LOC108711268 TRPM8 channel-associated factor homolog in Xenopus laevis

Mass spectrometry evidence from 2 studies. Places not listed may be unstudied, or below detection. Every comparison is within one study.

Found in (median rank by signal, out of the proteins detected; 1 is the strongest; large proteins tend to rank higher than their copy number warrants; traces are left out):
- animal cap blastomeres	#310 of 740 (1 study)

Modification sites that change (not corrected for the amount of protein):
- S784 phosphorylation (A0A1L8GZZ1): Gwl depletion vs control antibody, at germinal vesicle breakdown — progesterone-matured Xenopus laevis oocytes injected with HA-TRIM21 mRNA — quantified only in control GVBD (n=5)
- S784 phosphorylation (A0A1L8GZZ1): Gwl depletion vs control antibody, 4 h after germinal vesicle breakdown — progesterone-matured Xenopus laevis oocytes injected with HA-TRIM21 mRNA — quantified only in control GVBD+4h (n=5)